## PFKFB2 – 6-phosphofructo-2-kinase/fructose-2,6-biphosphatase 2 in Chlorocebus sabaeus [A0A0D9RRD5]

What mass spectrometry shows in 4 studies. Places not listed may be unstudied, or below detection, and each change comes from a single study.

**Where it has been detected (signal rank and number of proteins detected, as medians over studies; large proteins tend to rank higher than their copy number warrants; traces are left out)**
• Vero E6 cells [rank 1300 of 5100 (2 studies)]
• Vero E6 cells (Chlorocebus sabaeus with Severe acute respiratory syndrome coronavirus 2) [rank 2000 of 4400 (3 studies, 1400 to 2800)]
• COS-7 cells [rank 4500 of 7900 (1 study)]